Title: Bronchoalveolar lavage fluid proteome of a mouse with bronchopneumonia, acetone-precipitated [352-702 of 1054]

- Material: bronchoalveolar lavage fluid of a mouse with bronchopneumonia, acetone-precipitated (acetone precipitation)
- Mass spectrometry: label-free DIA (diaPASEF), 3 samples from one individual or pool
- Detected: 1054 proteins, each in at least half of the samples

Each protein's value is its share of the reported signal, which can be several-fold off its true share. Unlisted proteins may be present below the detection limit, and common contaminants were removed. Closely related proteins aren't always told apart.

- Col12a1, Collagen alpha-1(XII) chain	0.023%
- App, Amyloid-beta precursor protein	0.023%
- P01746, Ig heavy chain V region 93G7	0.023%
- Hgfac, Hepatocyte growth factor activator serine protease	0.022%
- Cpn1, Carboxypeptidase N catalytic chain	0.022%
- Nme1, Nucleoside diphosphate kinase A	0.022%
- F7, Coagulation factor VII	0.022%
- Ppic, Peptidyl-prolyl cis-trans isomerase C	0.022%
- Bcam, Basal cell adhesion molecule	0.022%
- Alcam, CD166 antigen	0.022%
- Mfap4, Microfibril-associated glycoprotein 4	0.022%
- Fgfr2, Fibroblast growth factor receptor 2	0.022%
- Eif5a, Eukaryotic translation initiation factor 5A-1	0.022%
- Vasp, Vasodilator-stimulated phosphoprotein	0.022%
- C1ra, Complement C1r-A subcomponent	0.021%
- Macroh2a1, Core histone macro-H2A.1	0.021%
- Pros1, Vitamin K-dependent protein S	0.021%
- P01675, Ig kappa chain V-VI region XRPC 44	0.021%
- F13a1, Coagulation factor XIII A chain	0.021%
- Lgals1, Galectin-1	0.021%
- Ywhab, 14-3-3 protein beta/alpha	0.021%
- Mup3, Major urinary protein 3	0.021%
- Lamp2, Lysosome-associated membrane glycoprotein 2	0.021%
- Ctsa, Lysosomal protective protein	0.021%
- Cd5l, CD5 antigen-like	0.021%
- B4galt1, Beta-1,4-galactosyltransferase 1	0.02%
- Psmb6, Proteasome subunit beta type-6	0.02%
- Ywhaq, 14-3-3 protein theta	0.02%
- Pebp1, Phosphatidylethanolamine-binding protein 1	0.02%
- Psmb3, Proteasome subunit beta type-3	0.02%
- Basp1, Brain acid soluble protein 1	0.02%
- Cstb, Cystatin-B	0.02%
- Hspb1, Heat shock protein beta-1	0.02%
- Psma2, Proteasome subunit alpha type-2	0.02%
- Rab1a, Ras-related protein Rab-1A	0.02%
- Cuta, Protein CutA	0.019%
- Mrc1, Macrophage mannose receptor 1	0.019%
- Mug2, Murinoglobulin-2	0.019%
- Psme1, Proteasome activator complex subunit 1	0.019%
- Sirpa, Tyrosine-protein phosphatase non-receptor type substrate 1	0.019%
- Capn1, Calpain-1 catalytic subunit	0.019%
- P01801, Ig heavy chain V-III region J606	0.019%
- Dpp4, Dipeptidyl peptidase 4	0.019%
- C1s1, Complement C1s-1 subcomponent	0.019%
- Capns1, Calpain small subunit 1	0.018%
- Postn, Periostin	0.018%
- Sh3bgrl3, SH3 domain-binding glutamic acid-rich-like protein 3	0.018%
- Ace, Angiotensin-converting enzyme	0.018%
- Bpifb1, BPI fold-containing family B member 1	0.018%
- Akr1b1, Aldo-keto reductase family 1 member B1	0.018%
- H2-D1, H-2 class I histocompatibility antigen, D-B alpha chain	0.018%
- Mdh2, Malate dehydrogenase, mitochondrial	0.018%
- Psmb10, Proteasome subunit beta type-10	0.018%
- Sftpc, Surfactant protein C	0.018%
- Man1a1, Mannosyl-oligosaccharide 1,2-alpha-mannosidase IA	0.018%
- Asah1, Acid ceramidase	0.018%
- Iqgap1, Ras GTPase-activating-like protein IQGAP1	0.017%
- Ldhb, L-lactate dehydrogenase B chain	0.017%
- Col1a1, Collagen alpha-1(I) chain	0.017%
- Col6a1, Collagen alpha-1(VI) chain	0.017%
- Tuba4a, Tubulin alpha-4A chain	0.017%
- Igfbp6, Insulin-like growth factor-binding protein 6	0.017%
- Rnh1, Ribonuclease inhibitor	0.017%
- H1-3, Histone H1.3	0.017%
- Tubb5, Tubulin beta-5 chain	0.017%
- Psme2, Proteasome activator complex subunit 2	0.017%
- Anpep, Aminopeptidase N	0.017%
- Rap1b, Ras-related protein Rap-1b	0.017%
- G6pdx, Glucose-6-phosphate 1-dehydrogenase X	0.017%
- Spon1, Spondin-1	0.017%
- H1-5, Histone H1.5	0.016%
- Hspa5, Endoplasmic reticulum chaperone BiP	0.016%
- Fbln5, Fibulin-5	0.016%
- Sec14l2, SEC14-like protein 2	0.016%
- Amy1, Alpha-amylase 1	0.016%
- Hnrnpa2b1, Heterogeneous nuclear ribonucleoproteins A2/B1	0.016%
- Arhgdia, Rho GDP-dissociation inhibitor 1	0.016%
- Cd36, Platelet glycoprotein 4	0.016%
- Impa1, Inositol monophosphatase 1	0.016%
- Ggh, Gamma-glutamyl hydrolase	0.015%
- Ckb, Creatine kinase B-type	0.015%
- Vcam1, Vascular cell adhesion protein 1	0.015%
- Dkk3, Dickkopf-related protein 3	0.015%
- Trem2, Triggering receptor expressed on myeloid cells 2	0.015%
- Igfals, Insulin-like growth factor-binding protein complex acid labile subunit	0.015%
- Hexb, Beta-hexosaminidase subunit beta	0.015%
- Plxdc2, Plexin domain-containing protein 2	0.015%
- Lamp1, Lysosome-associated membrane glycoprotein 1	0.015%
- Tubb2a, Tubulin beta-2A chain	0.015%
- H1-1, Histone H1.1	0.015%
- H2-K1, H-2 class I histocompatibility antigen, K-B alpha chain	0.015%
- Mmp9, Matrix metalloproteinase-9	0.015%
- Tcn2, Transcobalamin-2	0.015%
- Hspa4, Heat shock 70 kDa protein 4	0.014%
- Ptprm, Receptor-type tyrosine-protein phosphatase mu	0.014%
- Set, Protein SET	0.014%
- Xdh, Xanthine dehydrogenase/oxidase	0.014%
- P01662, Ig kappa chain V-III region ABPC 22/PC 9245	0.014%
- F10, Coagulation factor X	0.014%
- Ctbs, Di-N-acetylchitobiase	0.014%
- Il2rg, Cytokine receptor common subunit gamma	0.014%
- H2-Ab1, H-2 class II histocompatibility antigen, A beta chain	0.014%
- Rps8, Small ribosomal subunit protein eS8	0.014%
- Uba1, Ubiquitin-like modifier-activating enzyme 1	0.014%
- Sumo2, Small ubiquitin-related modifier 2	0.014%
- Olfm4, Olfactomedin-4	0.014%
- Sdcbp, Syntenin-1	0.014%
- Tgm2, Protein-glutamine gamma-glutamyltransferase 2	0.014%
- Eef1d, Elongation factor 1-delta	0.014%
- B4galnt1, Beta-1,4 N-acetylgalactosaminyltransferase 1	0.014%
- Cdh5, Cadherin-5	0.014%
- Lbp, Lipopolysaccharide-binding protein	0.014%
- Akr1a1, Aldo-keto reductase family 1 member A1	0.013%
- Creg1, Protein CREG1	0.013%
- Ptges3, Prostaglandin E synthase 3	0.013%
- Sparc, SPARC	0.013%
- Tnc, Tenascin	0.013%
- P04940, Ig kappa chain V-VI region NQ2-17.4.1	0.013%
- Ywhah, 14-3-3 protein eta	0.013%
- Aldh2, Aldehyde dehydrogenase, mitochondrial	0.013%
- Dbi, Acyl-CoA-binding protein	0.013%
- Aldh3a1, Aldehyde dehydrogenase, dimeric NADP-preferring	0.013%
- Sfn, 14-3-3 protein sigma	0.013%
- Ncam1, Neural cell adhesion molecule 1	0.013%
- Hnrnpd, Heterogeneous nuclear ribonucleoprotein D0	0.013%
- Snrpd3, Small nuclear ribonucleoprotein Sm D3	0.013%
- P01654, Ig kappa chain V-III region PC 2880/PC 1229	0.013%
- Anxa4, Annexin A4	0.013%
- Klk1, Kallikrein-1	0.012%
- Tst, Thiosulfate sulfurtransferase	0.012%
- P01787, Ig heavy chain V regions TEPC 15/S107/HPCM1/HPCM2/HPCM3	0.012%
- Igfbp3, Insulin-like growth factor-binding protein 3	0.012%
- Tln1, Talin-1	0.012%
- Igfbp2, Insulin-like growth factor-binding protein 2	0.012%
- Mertk, Tyrosine-protein kinase Mer	0.012%
- Cd93, Complement component C1q receptor	0.012%
- Dynll1, Dynein light chain 1, cytoplasmic	0.012%
- Mbl2, Mannose-binding protein C	0.012%
- Rnaset2a, Ribonuclease T2-A	0.012%
- Capzb, F-actin-capping protein subunit beta	0.012%
- Rhog, Rho-related GTP-binding protein RhoG	0.012%
- Hspe1, 10 kDa heat shock protein, mitochondrial	0.012%
- Met, Hepatocyte growth factor receptor	0.012%
- Nampt, Nicotinamide phosphoribosyltransferase	0.012%
- Serpinb6, Serpin B6	0.012%
- Icoslg, ICOS ligand	0.012%
- Cbr1, Carbonyl reductase [NADPH] 1	0.012%
- Hdgf, Hepatoma-derived growth factor	0.012%
- Pi16, Peptidase inhibitor 16	0.011%
- Olfm1, Noelin	0.011%
- Obp1a, Odorant-binding protein 1a	0.011%
- Sort1, Sortilin	0.011%
- Psma3, Proteasome subunit alpha type-3	0.011%
- Glrx, Glutaredoxin-1	0.011%
- Blmh, Bleomycin hydrolase	0.011%
- Rab7a, Ras-related protein Rab-7a	0.011%
- Atp6v1b2, V-type proton ATPase subunit B, brain isoform	0.011%
- Sparcl1, SPARC-like protein 1	0.011%
- Psmb8, Proteasome subunit beta type-8	0.011%
- Mgp, Matrix Gla protein	0.011%
- Ptpn6, Tyrosine-protein phosphatase non-receptor type 6	0.011%
- Atp5f1b, ATP synthase F(1) complex catalytic subunit beta, mitochondrial	0.011%
- Matn4, Matrilin-4	0.011%
- Atp5f1a, ATP synthase F(1) complex subunit alpha, mitochondrial	0.011%
- Reg3b, Regenerating islet-derived protein 3-beta	0.011%
- Ran, GTP-binding nuclear protein Ran	0.011%
- Glo1, Lactoylglutathione lyase	0.011%
- Btd, Biotinidase	0.011%
- Ncl, Nucleolin	0.011%
- Hk3, Hexokinase-3	0.01%
- Hint1, Adenosine 5'-monophosphoramidase HINT1	0.01%
- Dnpep, Aspartyl aminopeptidase	0.01%
- P01630, Ig kappa chain V-II region 7S34.1	0.01%
- Cpm, Carboxypeptidase M	0.01%
- Hprt1, Hypoxanthine-guanine phosphoribosyltransferase	0.01%
- Hsp90b1, Endoplasmin	0.01%
- Rac1, Ras-related C3 botulinum toxin substrate 1	0.01%
- Cyp2f2, Cytochrome P450 2F2	0.01%
- Eef1g, Elongation factor 1-gamma	0.01%
- Erp44, Endoplasmic reticulum resident protein 44	0.01%
- Clic5, Chloride intracellular channel protein 5	0.01%
- Ly86, Lymphocyte antigen 86	0.01%
- Ugp2, UTP--glucose-1-phosphate uridylyltransferase	0.01%
- Pafah1b2, Platelet-activating factor acetylhydrolase IB subunit alpha2	0.01%
- Aldh1a7, Aldehyde dehydrogenase, cytosolic 1	0.01%
- Sri, Sorcin	0.01%
- Tpp1, Tripeptidyl-peptidase 1	0.01%
- Rab11b, Ras-related protein Rab-11B	0.01%
- Lyve1, Lymphatic vessel endothelial hyaluronic acid receptor 1	0.0099%
- Clec11a, C-type lectin domain family 11 member A	0.0099%
- Pcbp2, Poly(rC)-binding protein 2	0.0098%
- Tubb3, Tubulin beta-3 chain	0.0098%
- Thbs3, Thrombospondin-3	0.0098%
- Tmsb10, Thymosin beta-10	0.0098%
- Cadm1, Cell adhesion molecule 1	0.0098%
- Apod, Apolipoprotein D	0.0097%
- Slpi, Antileukoproteinase	0.0097%
- Hexa, Beta-hexosaminidase subunit alpha	0.0096%
- Cndp2, Cytosolic non-specific dipeptidase	0.0094%
- S100a4, Protein S100-A4	0.0094%
- Fgl2, Fibroleukin	0.0093%
- Hspd1, 60 kDa heat shock protein, mitochondrial	0.0093%
- Minpp1, Multiple inositol polyphosphate phosphatase 1	0.0093%
- Rps20, Small ribosomal subunit protein uS10	0.0093%
- Sptbn1, Spectrin beta chain, non-erythrocytic 1	0.0093%
- Hnrnpa3, Heterogeneous nuclear ribonucleoprotein A3	0.0092%
- Mfge8, Lactadherin	0.0092%
- Ptprf, Receptor-type tyrosine-protein phosphatase F	0.0091%
- Hnrnpk, Heterogeneous nuclear ribonucleoprotein K	0.0091%
- Cyb5a, Cytochrome b5	0.0091%
- Efemp2, EGF-containing fibulin-like extracellular matrix protein 2	0.009%
- Rpia, Ribose-5-phosphate isomerase	0.009%
- Tmpo, Lamina-associated polypeptide 2, isoforms beta/delta/epsilon/gamma	0.009%
- Pnkp, Bifunctional polynucleotide phosphatase/kinase	0.009%
- Dcps, m7GpppX diphosphatase	0.009%
- Arg1, Arginase-1	0.009%
- Fabp5, Fatty acid-binding protein 5	0.009%
- Nucb1, Nucleobindin-1	0.0089%
- Tpm4, Tropomyosin alpha-4 chain	0.0089%
- Habp2, Factor VII-activating protease	0.0089%
- Col4a2, Collagen alpha-2(IV) chain	0.0088%
- Adh5, Alcohol dehydrogenase class-3	0.0088%
- Ldlr, Low-density lipoprotein receptor	0.0088%
- Rplp0, Large ribosomal subunit protein uL10	0.0088%
- Plxnb2, Plexin-B2	0.0088%
- Rpl12, Large ribosomal subunit protein uL11	0.0087%
- Ptk7, Inactive tyrosine-protein kinase 7	0.0087%
- Got1, Aspartate aminotransferase, cytoplasmic	0.0087%
- Col1a2, Collagen alpha-2(I) chain	0.0087%
- Capza2, F-actin-capping protein subunit alpha-2	0.0086%
- Il18r1, Interleukin-18 receptor 1	0.0086%
- Dsp, Desmoplakin	0.0086%
- Esd, S-formylglutathione hydrolase	0.0085%
- Lrp1, Prolow-density lipoprotein receptor-related protein 1	0.0085%
- Vnn1, Pantetheinase	0.0084%
- Pdcd6ip, Programmed cell death 6-interacting protein	0.0084%
- Nap1l1, Nucleosome assembly protein 1-like 1	0.0083%
- Dpysl2, Dihydropyrimidinase-related protein 2	0.0083%
- Marcks, Myristoylated alanine-rich C-kinase substrate	0.0083%
- Fstl1, Follistatin-related protein 1	0.0082%
- Gas6, Growth arrest-specific protein 6	0.0082%
- Fcn1, Ficolin-1	0.0082%
- Ahcy, Adenosylhomocysteinase	0.008%
- Rps12, Small ribosomal subunit protein eS12	0.008%
- Bpifa1, BPI fold-containing family A member 1	0.0079%
- Acadl, Long-chain specific acyl-CoA dehydrogenase, mitochondrial	0.0079%
- Marco, Macrophage receptor MARCO	0.0079%
- St13, Hsc70-interacting protein	0.0078%
- Pabpc1, Polyadenylate-binding protein 1	0.0078%
- Timm13, Mitochondrial import inner membrane translocase subunit Tim13	0.0078%
- Mmp8, Neutrophil collagenase	0.0078%
- Tpt1, Translationally-controlled tumor protein	0.0078%
- Rps28, Small ribosomal subunit protein eS28	0.0078%
- Tspan8, Tetraspanin-8	0.0078%
- Rpl30, Large ribosomal subunit protein eL30	0.0078%
- Krt8, Keratin, type II cytoskeletal 8	0.0077%
- Dag1, Dystroglycan 1	0.0077%
- Cpne3, Copine-3	0.0077%
- Mst1, Hepatocyte growth factor-like protein	0.0077%
- Calu, Calumenin	0.0077%
- Msln, Mesothelin	0.0076%
- Atp6v1g1, V-type proton ATPase subunit G 1	0.0076%
- Rnpep, Aminopeptidase B	0.0076%
- Ube2l3, Ubiquitin-conjugating enzyme E2 L3	0.0075%
- Usp5, Ubiquitin carboxyl-terminal hydrolase 5	0.0075%
- Vwa5a, von Willebrand factor A domain-containing protein 5A	0.0075%
- Msra, Mitochondrial peptide methionine sulfoxide reductase	0.0075%
- Vdac2, Non-selective voltage-gated ion channel VDAC2	0.0075%
- Lap3, Cytosol aminopeptidase	0.0075%
- Cdh13, Cadherin-13	0.0074%
- Mmp19, Matrix metalloproteinase-19	0.0074%
- Otub1, Ubiquitin thioesterase OTUB1	0.0074%
- Pdia6, Protein disulfide-isomerase A6	0.0074%
- Hnrnpf, Heterogeneous nuclear ribonucleoprotein F	0.0074%
- Galns, N-acetylgalactosamine-6-sulfatase	0.0073%
- Rps3a, Small ribosomal subunit protein eS1	0.0073%
- Anxa6, Annexin A6	0.0073%
- Gnb2, Guanine nucleotide-binding protein G(I)/G(S)/G(T) subunit beta-2	0.0073%
- Isyna1, Inositol-3-phosphate synthase 1	0.0073%
- Ppp1r7, Protein phosphatase 1 regulatory subunit 7	0.0072%
- Cpq, Carboxypeptidase Q	0.0072%
- Vat1, Synaptic vesicle membrane protein VAT-1 homolog	0.0072%
- Cct8, T-complex protein 1 subunit theta	0.0072%
- Ddx39b, Spliceosome RNA helicase Ddx39b	0.0071%
- Csrp1, Cysteine and glycine-rich protein 1	0.0071%
- Rps10, Small ribosomal subunit protein eS10	0.0071%
- Crip1, Cysteine-rich protein 1	0.007%
- Spint1, Kunitz-type protease inhibitor 1	0.007%
- Anp32a, Acidic leucine-rich nuclear phosphoprotein 32 family member A	0.007%
- Igfbp7, Insulin-like growth factor-binding protein 7	0.007%
- Lasp1, LIM and SH3 domain protein 1	0.007%
- Jup, Junction plakoglobin	0.007%
- Olfml3, Olfactomedin-like protein 3	0.007%
- Hnrnpa1, Heterogeneous nuclear ribonucleoprotein A1	0.007%
- Rps4x, Small ribosomal subunit protein eS4	0.007%
- Proz, Vitamin K-dependent protein Z	0.0069%
- Myh14, Myosin-14	0.0069%
- Park7, Parkinson disease protein 7 homolog	0.0069%
- Nt5e, 5'-nucleotidase	0.0069%
- Sema4a, Semaphorin-4A	0.0068%
- Ddt, D-dopachrome decarboxylase	0.0068%
- Cd55, Complement decay-accelerating factor, GPI-anchored	0.0067%
- Crip2, Cysteine-rich protein 2	0.0067%
- Abhd14b, Putative protein-lysine deacylase ABHD14B	0.0067%
- Ppp2r1a, Serine/threonine-protein phosphatase 2A 65 kDa regulatory subunit A alpha isoform	0.0067%
- Got2, Aspartate aminotransferase, mitochondrial	0.0066%
- Adgre5, Adhesion G protein-coupled receptor E5	0.0066%
- Alox15, Polyunsaturated fatty acid lipoxygenase ALOX15	0.0066%
- Ighv1-61, Ig heavy chain V region 3	0.0066%
- Ctsl, Procathepsin L	0.0066%
- Rpl5, Large ribosomal subunit protein uL18	0.0065%
- P01671, Ig kappa chain V-III region PC 7175	0.0065%
- Lcat, Phosphatidylcholine-sterol acyltransferase	0.0065%
- Atox1, Copper transport protein ATOX1	0.0065%
- Pls3, Plastin-3	0.0065%
- Mtpn, Myotrophin	0.0065%
- Actbl2, Beta-actin-like protein 2	0.0065%, found in 2 of 3
- Rps18, Small ribosomal subunit protein uS13	0.0065%
- Gpx4, Phospholipid hydroperoxide glutathione peroxidase GPX4	0.0064%
- Cyrib, CYFIP-related Rac1 interactor B	0.0064%
- Clec6a, C-type lectin domain family 6 member A	0.0064%
- Igf1, Insulin-like growth factor 1	0.0064%
- Rack1, Small ribosomal subunit protein RACK1	0.0064%
- Emilin1, EMILIN-1	0.0064%
- Dld, Dihydrolipoyl dehydrogenase, mitochondrial	0.0064%
- Sptan1, Spectrin alpha chain, non-erythrocytic 1	0.0063%
- Rps2, Small ribosomal subunit protein uS5	0.0063%
- Ang, Angiogenin	0.0063%
- Sema4d, Semaphorin-4D	0.0062%
- Fasn, Fatty acid synthase	0.0062%
- Inmt, Indolethylamine N-methyltransferase	0.0062%
- Apom, Apolipoprotein M	0.0062%
- Cmpk1, UMP-CMP kinase	0.0061%
- Sfpq, Splicing factor, proline- and glutamine-rich	0.0061%
- Slc3a2, Amino acid transporter heavy chain SLC3A2	0.0061%
- Slamf7, SLAM family member 7	0.0061%
- F11r, Junctional adhesion molecule A	0.0061%
- Pfdn6, Prefoldin subunit 6	0.0061%
- Man2b2, Epididymis-specific alpha-mannosidase	0.006%
- Rpl4, Large ribosomal subunit protein uL4	0.006%
- Ptprg, Receptor-type tyrosine-protein phosphatase gamma	0.006%
- Ruvbl1, RuvB-like 1	0.006%
- Scgb3a1, Secretoglobin family 3A member 1	0.006%
- Fkbp1a, Peptidyl-prolyl cis-trans isomerase FKBP1A	0.0059%
- Dars1, Aspartate--tRNA ligase, cytoplasmic	0.0059%
- Acot7, Cytosolic acyl coenzyme A thioester hydrolase	0.0059%
- Pepd, Xaa-Pro dipeptidase	0.0059%
- Ptprc, Receptor-type tyrosine-protein phosphatase C	0.0059%
- Stip1, Stress-induced-phosphoprotein 1	0.0059%
- Itgb2l, Integrin beta-2-like protein	0.0059%
- Atp6v1e1, V-type proton ATPase subunit E 1	0.0059%